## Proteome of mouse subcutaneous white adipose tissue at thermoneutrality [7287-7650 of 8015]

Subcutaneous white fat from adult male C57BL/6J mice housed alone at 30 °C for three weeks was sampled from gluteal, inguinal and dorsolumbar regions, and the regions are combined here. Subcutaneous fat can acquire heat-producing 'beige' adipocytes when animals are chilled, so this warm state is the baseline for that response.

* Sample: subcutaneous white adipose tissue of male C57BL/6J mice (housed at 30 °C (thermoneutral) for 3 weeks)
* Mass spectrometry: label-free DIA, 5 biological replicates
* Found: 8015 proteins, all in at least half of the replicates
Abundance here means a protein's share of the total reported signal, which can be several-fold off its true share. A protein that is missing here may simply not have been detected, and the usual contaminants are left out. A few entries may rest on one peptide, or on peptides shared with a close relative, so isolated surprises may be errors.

| rank | gene | abundance (ppm) | detected in |
| --- | --- | --- | --- |
| 7287 | Ercc3 | 2.2 | 5/5 |
| 7288 | Clk3 | 2.2 | 5/5 |
| 7289 | Plekho1 | 2.2 | 5/5 |
| 7290 | Ccl9 | 2.2 | 5/5 |
| 7291 | Ctsw | 2.2 | 5/5 |
| 7292 | Reg1 | 2.2 | 5/5 |
| 7293 | Ift140 | 2.2 | 5/5 |
| 7294 | Nsrp1 | 2.2 | 5/5 |
| 7295 | Tbc1d2 | 2.2 | 4/5 |
| 7296 | Zdhhc3 | 2.2 | 5/5 |
| 7297 | Terf2 | 2.2 | 5/5 |
| 7298 | Znf622 | 2.2 | 5/5 |
| 7299 | Mettl14 | 2.2 | 5/5 |
| 7300 | Bcar3 | 2.2 | 5/5 |
| 7301 | Setd1a | 2.2 | 5/5 |
| 7302 | St7 | 2.2 | 5/5 |
| 7303 | Actr8 | 2.2 | 5/5 |
| 7304 | Hif1an | 2.1 | 5/5 |
| 7305 | Rb1cc1 | 2.1 | 5/5 |
| 7306 | Zfyve26 | 2.1 | 5/5 |
| 7307 | Ankrd49 | 2.1 | 5/5 |
| 7308 | Nudt17 | 2.1 | 5/5 |
| 7309 | Lrrc41 | 2.1 | 5/5 |
| 7310 | Zmiz2 | 2.1 | 5/5 |
| 7311 | Arid4a | 2.1 | 5/5 |
| 7312 | Slu7 | 2.1 | 5/5 |
| 7313 | Rab2b | 2.1 | 5/5 |
| 7314 | Mmtag2 | 2.1 | 5/5 |
| 7315 | Gprin3 | 2.1 | 5/5 |
| 7316 | Snupn | 2.1 | 5/5 |
| 7317 | Madd | 2.1 | 5/5 |
| 7318 | Fzd7 | 2.1 | 5/5 |
| 7319 | Fbxw11 | 2.1 | 5/5 |
| 7320 | Rhbdf1 | 2.1 | 5/5 |
| 7321 | Svs6 | 2.1 | 3/5 |
| 7322 | Cuedc1 | 2.1 | 5/5 |
| 7323 | Mcf2l | 2.1 | 5/5 |
| 7324 | Nab2 | 2.1 | 5/5 |
| 7325 | Rnaseh2b | 2.1 | 5/5 |
| 7326 | Dnaaf10 | 2.1 | 5/5 |
| 7327 | Dennd1c | 2.1 | 5/5 |
| 7328 | Ca14 | 2.1 | 4/5 |
| 7329 | Pcid2 | 2.1 | 5/5 |
| 7330 | Mto1 | 2.1 | 5/5 |
| 7331 | Ogfod1 | 2.1 | 5/5 |
| 7332 | Fst | 2.1 | 5/5 |
| 7333 | Sult1d1 | 2.1 | 4/5 |
| 7334 | Abhd3 | 2.1 | 5/5 |
| 7335 | Sh3bp4 | 2.1 | 5/5 |
| 7336 | Pop4 | 2.1 | 5/5 |
| 7337 | Arhgap42 | 2.1 | 5/5 |
| 7338 | Pcolce2 | 2.1 | 5/5 |
| 7339 | Ksr1 | 2.1 | 5/5 |
| 7340 | Riox1 | 2.1 | 5/5 |
| 7341 | Lrp6 | 2.1 | 5/5 |
| 7342 | Q9CRW3 | 2.1 | 5/5 |
| 7343 | Plekhm1 | 2.1 | 5/5 |
| 7344 | Hopx | 2.1 | 3/5 |
| 7345 | Nt5c1a | 2.1 | 3/5 |
| 7346 | Trpm7 | 2.1 | 5/5 |
| 7347 | Utp20 | 2.1 | 5/5 |
| 7348 | Plaur | 2.1 | 5/5 |
| 7349 | Tpbgl | 2.1 | 5/5 |
| 7350 | Plxna2/Plxna4 | 2.1 | 5/5 |
| 7351 | Ngfr | 2.1 | 5/5 |
| 7352 | Dnmbp | 2.1 | 5/5 |
| 7353 | Pkp1 | 2.1 | 3/5 |
| 7354 | Riok1 | 2.1 | 5/5 |
| 7355 | Ppp1r3b | 2.1 | 3/5 |
| 7356 | Znf148 | 2.1 | 5/5 |
| 7357 | Ak6 | 2.1 | 5/5 |
| 7358 | Igkv2-112 | 2.1 | 4/5 |
| 7359 | Fam210b | 2.1 | 5/5 |
| 7360 | Jmjd7 | 2 | 5/5 |
| 7361 | Myo7a | 2 | 5/5 |
| 7362 | Fbxo45 | 2 | 5/5 |
| 7363 | Wdr47 | 2 | 5/5 |
| 7364 | Plekha1 | 2 | 5/5 |
| 7365 | Katnal1 | 2 | 5/5 |
| 7366 | Slc2a3 | 2 | 5/5 |
| 7367 | Pigo | 2 | 5/5 |
| 7368 | Khdc4 | 2 | 5/5 |
| 7369 | Rnf5 | 2 | 5/5 |
| 7370 | Tm4sf1 | 2 | 5/5 |
| 7371 | Pde4dip | 2 | 5/5 |
| 7372 | Cyp2j5/Cyp2j6 | 2 | 4/5 |
| 7373 | Uba52 | 2 | 5/5 |
| 7374 | Noc2l | 2 | 5/5 |
| 7375 | Samd4b | 2 | 5/5 |
| 7376 | Trim30a | 2 | 5/5 |
| 7377 | Wrap53 | 2 | 5/5 |
| 7378 | Slc35a2 | 2 | 5/5 |
| 7379 | Rnf135 | 2 | 5/5 |
| 7380 | Gzma | 2 | 5/5 |
| 7381 | Slc35e1 | 2 | 5/5 |
| 7382 | Kbtbd2 | 2 | 5/5 |
| 7383 | Golga1 | 2 | 5/5 |
| 7384 | Pde1b | 2 | 5/5 |
| 7385 | Gnl2 | 2 | 5/5 |
| 7386 | Pfkfb4 | 2 | 5/5 |
| 7387 | Slc25a45 | 2 | 4/5 |
| 7388 | Abcb4 | 2 | 5/5 |
| 7389 | Snx10 | 2 | 5/5 |
| 7390 | Nop53 | 2 | 4/5 |
| 7391 | Selenoi | 2 | 3/5 |
| 7392 | Gpr180 | 2 | 5/5 |
| 7393 | Lyst | 2 | 5/5 |
| 7394 | Ttc7a | 2 | 5/5 |
| 7395 | Slc18b1 | 2 | 5/5 |
| 7396 | Pole4 | 2 | 5/5 |
| 7397 | Ctu1 | 2 | 5/5 |
| 7398 | Card10 | 2 | 5/5 |
| 7399 | Trabd | 2 | 5/5 |
| 7400 | Oaf | 2 | 5/5 |
| 7401 | Myo19 | 2 | 5/5 |
| 7402 | Q91WD4 | 2 | 5/5 |
| 7403 | Slc2a8 | 2 | 5/5 |
| 7404 | Ptk7 | 2 | 5/5 |
| 7405 | Atpsckmt | 2 | 4/5 |
| 7406 | Uck2 | 2 | 5/5 |
| 7407 | Foxj3 | 2 | 5/5 |
| 7408 | Gna12 | 2 | 5/5 |
| 7409 | Atat1 | 2 | 5/5 |
| 7410 | Smc6 | 2 | 5/5 |
| 7411 | Prmt3 | 2 | 5/5 |
| 7412 | Pak4 | 2 | 5/5 |
| 7413 | Gps2 | 2 | 5/5 |
| 7414 | Sh2d3c | 1.9 | 5/5 |
| 7415 | Tekt4 | 1.9 | 3/5 |
| 7416 | Ufsp1 | 1.9 | 5/5 |
| 7417 | Dapk2 | 1.9 | 5/5 |
| 7418 | Pomgnt2 | 1.9 | 5/5 |
| 7419 | Myom3 | 1.9 | 5/5 |
| 7420 | Kctd6 | 1.9 | 5/5 |
| 7421 | Mrpl20 | 1.9 | 4/5 |
| 7422 | Cox17 | 1.9 | 5/5 |
| 7423 | C1rl | 1.9 | 5/5 |
| 7424 | Smim12 | 1.9 | 5/5 |
| 7425 | Hltf | 1.9 | 5/5 |
| 7426 | Ctdnep1 | 1.9 | 5/5 |
| 7427 | Ddx24 | 1.9 | 4/5 |
| 7428 | Stard13 | 1.9 | 5/5 |
| 7429 | Arhgef15 | 1.9 | 5/5 |
| 7430 | Kdm1b | 1.9 | 4/5 |
| 7431 | Higd1a | 1.9 | 5/5 |
| 7432 | Akt3 | 1.9 | 5/5 |
| 7433 | Aim2 | 1.9 | 5/5 |
| 7434 | Prepl | 1.9 | 5/5 |
| 7435 | Adgrg2 | 1.9 | 5/5 |
| 7436 | Cgrrf1 | 1.9 | 5/5 |
| 7437 | Tmem223 | 1.9 | 3/5 |
| 7438 | Sos1 | 1.9 | 5/5 |
| 7439 | Rhpn2 | 1.9 | 5/5 |
| 7440 | Fsd2 | 1.9 | 3/5 |
| 7441 | Tor4a | 1.9 | 5/5 |
| 7442 | Ushbp1 | 1.9 | 5/5 |
| 7443 | Eif4enif1 | 1.9 | 5/5 |
| 7444 | Plcd4 | 1.9 | 3/5 |
| 7445 | Sh3bp5l | 1.9 | 5/5 |
| 7446 | Brd7 | 1.9 | 5/5 |
| 7447 | Syt1 | 1.9 | 5/5 |
| 7448 | Mcub | 1.9 | 5/5 |
| 7449 | Kiaa0513 | 1.9 | 5/5 |
| 7450 | Clec6a | 1.9 | 5/5 |
| 7451 | Smox | 1.9 | 3/5 |
| 7452 | Sdad1 | 1.9 | 5/5 |
| 7453 | Zfp91 | 1.9 | 4/5 |
| 7454 | Hspbap1 | 1.9 | 5/5 |
| 7455 | Gdpd1 | 1.9 | 5/5 |
| 7456 | Gpatch1 | 1.9 | 5/5 |
| 7457 | Ccnh | 1.9 | 5/5 |
| 7458 | Enpp1 | 1.9 | 4/5 |
| 7459 | Kmt2d | 1.9 | 5/5 |
| 7460 | Mkrn1 | 1.9 | 5/5 |
| 7461 | Ebpl | 1.9 | 5/5 |
| 7462 | Cdk14/Cdk16 | 1.8 | 5/5 |
| 7463 | Wasf1 | 1.8 | 5/5 |
| 7464 | Churc1 | 1.8 | 4/5 |
| 7465 | Ddx56 | 1.8 | 5/5 |
| 7466 | Hs2st1 | 1.8 | 5/5 |
| 7467 | Ddhd1 | 1.8 | 5/5 |
| 7468 | Pwwp3a | 1.8 | 5/5 |
| 7469 | Senp8 | 1.8 | 5/5 |
| 7470 | P01643 | 1.8 | 5/5 |
| 7471 | Cntnap4 | 1.8 | 4/5 |
| 7472 | Osbpl6 | 1.8 | 4/5 |
| 7473 | Etfbkmt | 1.8 | 5/5 |
| 7474 | Acox2 | 1.8 | 5/5 |
| 7475 | Epb41l5 | 1.8 | 5/5 |
| 7476 | Mrm3 | 1.8 | 5/5 |
| 7477 | Scn1b | 1.8 | 4/5 |
| 7478 | Cdc42se1 | 1.8 | 5/5 |
| 7479 | Rfc5 | 1.8 | 5/5 |
| 7480 | Gpr155 | 1.8 | 4/5 |
| 7481 | Ccdc85c | 1.8 | 5/5 |
| 7482 | Camsap2 | 1.8 | 5/5 |
| 7483 | Nol6 | 1.8 | 5/5 |
| 7484 | Adat2 | 1.8 | 5/5 |
| 7485 | Smarcal1 | 1.8 | 5/5 |
| 7486 | Tafazzin | 1.8 | 5/5 |
| 7487 | Kcnj8 | 1.8 | 5/5 |
| 7488 | Ptprs/Ptprd | 1.8 | 5/5 |
| 7489 | Gtf2h2 | 1.8 | 5/5 |
| 7490 | Rbm28 | 1.8 | 5/5 |
| 7491 | Clec12a | 1.8 | 5/5 |
| 7492 | Cep135 | 1.8 | 5/5 |
| 7493 | Gas2l1 | 1.8 | 5/5 |
| 7494 | Ankrd28 | 1.8 | 5/5 |
| 7495 | Tut4 | 1.8 | 5/5 |
| 7496 | Rhoj | 1.8 | 5/5 |
| 7497 | Ing5 | 1.8 | 5/5 |
| 7498 | Dennd3 | 1.8 | 5/5 |
| 7499 | Dusp19 | 1.8 | 5/5 |
| 7500 | Il33 | 1.8 | 5/5 |
| 7501 | Irs2 | 1.7 | 5/5 |
| 7502 | Atp2c1 | 1.7 | 5/5 |
| 7503 | Cox11 | 1.7 | 4/5 |
| 7504 | Znf787 | 1.7 | 5/5 |
| 7505 | Ascc2 | 1.7 | 5/5 |
| 7506 | Scaf1 | 1.7 | 5/5 |
| 7507 | Orai1 | 1.7 | 4/5 |
| 7508 | Tesk1 | 1.7 | 5/5 |
| 7509 | Mapkap1 | 1.7 | 5/5 |
| 7510 | Whr1 | 1.7 | 4/5 |
| 7511 | Eif1b | 1.7 | 5/5 |
| 7512 | Rbm33 | 1.7 | 5/5 |
| 7513 | Slc39a6 | 1.7 | 5/5 |
| 7514 | Psen2 | 1.7 | 5/5 |
| 7515 | Gtf2h1 | 1.7 | 5/5 |
| 7516 | Slc50a1 | 1.7 | 3/5 |
| 7517 | Traf7 | 1.7 | 5/5 |
| 7518 | Cebpzos | 1.7 | 5/5 |
| 7519 | Grcc10 | 1.7 | 5/5 |
| 7520 | Atxn1l | 1.7 | 5/5 |
| 7521 | Usp3 | 1.7 | 5/5 |
| 7522 | Traf2 | 1.7 | 5/5 |
| 7523 | Ift122 | 1.7 | 4/5 |
| 7524 | Mrm2 | 1.7 | 3/5 |
| 7525 | Aoah | 1.7 | 5/5 |
| 7526 | Zmym2 | 1.7 | 5/5 |
| 7527 | Clec14a | 1.7 | 5/5 |
| 7528 | Mrps18a | 1.7 | 5/5 |
| 7529 | Pam | 1.7 | 5/5 |
| 7530 | Snx24 | 1.7 | 4/5 |
| 7531 | Nedd1 | 1.7 | 5/5 |
| 7532 | Lrrc8d | 1.7 | 5/5 |
| 7533 | Usp33 | 1.7 | 4/5 |
| 7534 | Rbm19 | 1.7 | 5/5 |
| 7535 | Secisbp2l | 1.7 | 5/5 |
| 7536 | Ttpa | 1.7 | 4/5 |
| 7537 | Vcpkmt | 1.7 | 5/5 |
| 7538 | Sirt1 | 1.7 | 5/5 |
| 7539 | Ncaph | 1.7 | 5/5 |
| 7540 | Utp6 | 1.7 | 5/5 |
| 7541 | Otub2 | 1.7 | 5/5 |
| 7542 | Taf7 | 1.7 | 5/5 |
| 7543 | Rfc3 | 1.7 | 5/5 |
| 7544 | Tie1 | 1.7 | 5/5 |
| 7545 | Q922M7 | 1.6 | 5/5 |
| 7546 | Anapc7 | 1.6 | 5/5 |
| 7547 | Helz2 | 1.6 | 5/5 |
| 7548 | Aptx | 1.6 | 5/5 |
| 7549 | Ccdc88a | 1.6 | 5/5 |
| 7550 | Traf1 | 1.6 | 5/5 |
| 7551 | Clec16a | 1.6 | 5/5 |
| 7552 | Pitx2 | 1.6 | 4/5 |
| 7553 | Slc38a1 | 1.6 | 5/5 |
| 7554 | Cyp7b1 | 1.6 | 3/5 |
| 7555 | Sdhaf1 | 1.6 | 5/5 |
| 7556 | Dpf3 | 1.6 | 5/5 |
| 7557 | Dnase1l1 | 1.6 | 5/5 |
| 7558 | Znf346 | 1.6 | 5/5 |
| 7559 | Serpinb5 | 1.6 | 4/5 |
| 7560 | Rapgef3 | 1.6 | 5/5 |
| 7561 | Klb | 1.6 | 5/5 |
| 7562 | Ift81 | 1.6 | 5/5 |
| 7563 | Tmem94 | 1.6 | 5/5 |
| 7564 | Farp2 | 1.6 | 5/5 |
| 7565 | Smg1 | 1.6 | 5/5 |
| 7566 | Slc37a2 | 1.6 | 4/5 |
| 7567 | Iqcb1 | 1.6 | 5/5 |
| 7568 | Haus5 | 1.6 | 5/5 |
| 7569 | Zgpat | 1.6 | 5/5 |
| 7570 | Tpst2 | 1.6 | 4/5 |
| 7571 | Anxa9 | 1.6 | 4/5 |
| 7572 | Sema3c | 1.6 | 5/5 |
| 7573 | Med12 | 1.6 | 5/5 |
| 7574 | Cela2a | 1.6 | 5/5 |
| 7575 | Leng1 | 1.6 | 5/5 |
| 7576 | Pigx | 1.6 | 4/5 |
| 7577 | Taf1 | 1.6 | 4/5 |
| 7578 | Kank4 | 1.6 | 5/5 |
| 7579 | Slc11a1 | 1.6 | 4/5 |
| 7580 | Sdr9c7 | 1.6 | 5/5 |
| 7581 | Tmem231 | 1.6 | 5/5 |
| 7582 | Dse | 1.6 | 4/5 |
| 7583 | Kdm2a | 1.6 | 5/5 |
| 7584 | Efr3b/Efr3a | 1.6 | 3/5 |
| 7585 | Cacfd1 | 1.5 | 5/5 |
| 7586 | Cldn5 | 1.5 | 5/5 |
| 7587 | Med17 | 1.5 | 5/5 |
| 7588 | Ap4s1 | 1.5 | 5/5 |
| 7589 | Sap30 | 1.5 | 5/5 |
| 7590 | Ascc1 | 1.5 | 5/5 |
| 7591 | Med14 | 1.5 | 5/5 |
| 7592 | Antkmt | 1.5 | 4/5 |
| 7593 | Kansl3 | 1.5 | 3/5 |
| 7594 | Mtmr14 | 1.5 | 5/5 |
| 7595 | Entpd6 | 1.5 | 5/5 |
| 7596 | Atg4a | 1.5 | 5/5 |
| 7597 | Sdk1 | 1.5 | 4/5 |
| 7598 | Dvl2 | 1.5 | 5/5 |
| 7599 | Spout1 | 1.5 | 5/5 |
| 7600 | Gulo | 1.5 | 4/5 |
| 7601 | Prkcq | 1.5 | 5/5 |
| 7602 | Timp3 | 1.5 | 5/5 |
| 7603 | Usf2 | 1.5 | 5/5 |
| 7604 | Mgp | 1.5 | 3/5 |
| 7605 | Kdelr2 | 1.5 | 5/5 |
| 7606 | Noc4l | 1.5 | 5/5 |
| 7607 | Porcn | 1.5 | 5/5 |
| 7608 | Cxxc5 | 1.5 | 3/5 |
| 7609 | Dstyk | 1.5 | 4/5 |
| 7610 | Ctrb1 | 1.5 | 3/5 |
| 7611 | Cpeb3/Cpeb2 | 1.5 | 5/5 |
| 7612 | Slc35a3 | 1.5 | 3/5 |
| 7613 | Yod1 | 1.5 | 5/5 |
| 7614 | Mtrf1 | 1.5 | 4/5 |
| 7615 | Cep97 | 1.5 | 5/5 |
| 7616 | Pkp2 | 1.5 | 5/5 |
| 7617 | Cdk19 | 1.5 | 5/5 |
| 7618 | Lmtk2 | 1.5 | 5/5 |
| 7619 | Prxl2c | 1.5 | 5/5 |
| 7620 | Pard3 | 1.5 | 5/5 |
| 7621 | Gap43 | 1.5 | 5/5 |
| 7622 | Mknk2 | 1.5 | 3/5 |
| 7623 | Hps6 | 1.5 | 5/5 |
| 7624 | Rabl2 | 1.5 | 4/5 |
| 7625 | Shroom4 | 1.5 | 5/5 |
| 7626 | Ngdn | 1.5 | 5/5 |
| 7627 | N4bp2l2 | 1.5 | 3/5 |
| 7628 | Znf385a | 1.5 | 5/5 |
| 7629 | Rrn3 | 1.5 | 5/5 |
| 7630 | Ecd | 1.5 | 5/5 |
| 7631 | Sacs | 1.5 | 4/5 |
| 7632 | Med8 | 1.5 | 5/5 |
| 7633 | Nr1d1 | 1.5 | 3/5 |
| 7634 | Scn4a | 1.4 | 5/5 |
| 7635 | Spen | 1.4 | 5/5 |
| 7636 | Mast4 | 1.4 | 5/5 |
| 7637 | Herc2 | 1.4 | 5/5 |
| 7638 | Prmt9 | 1.4 | 5/5 |
| 7639 | Spaca1 | 1.4 | 4/5 |
| 7640 | Alkbh7 | 1.4 | 3/5 |
| 7641 | Znf431 | 1.4 | 5/5 |
| 7642 | Scd4 | 1.4 | 3/5 |
| 7643 | Bin3 | 1.4 | 5/5 |
| 7644 | Dvl3 | 1.4 | 5/5 |
| 7645 | Haus2 | 1.4 | 5/5 |
| 7646 | Pex2 | 1.4 | 5/5 |
| 7647 | Mnat1 | 1.4 | 4/5 |
| 7648 | Ubash3a | 1.4 | 5/5 |
| 7649 | Arl14ep | 1.4 | 5/5 |
| 7650 | Crppa | 1.4 | 3/5 |